NADH dehydrogenase (ubiquinone) flavoprotein 1, 51kDa (NDUFV1), Equus caballus

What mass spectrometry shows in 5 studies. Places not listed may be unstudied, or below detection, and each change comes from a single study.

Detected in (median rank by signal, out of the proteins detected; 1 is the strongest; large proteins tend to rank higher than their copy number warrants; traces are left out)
  right ventricle | no. 67 of 4600 (1 study)
  left ventricle | no. 150 of 3600 (2 studies, 64 to 230)
  left atrium | no. 140 of 3100 (3 studies, 71 to 280)
  right atrium | no. 170 of 3900 (2 studies, 82 to 260)
  common digital extensor tendon | no. 1100 of 3800 (1 study)
  myofibroblasts | no. 1000 of 3200 (1 study)
  superficial digital flexor tendon | no. 1300 of 4600 (1 study)
  deep digital flexor tendon | no. 1300 of 3900 (1 study)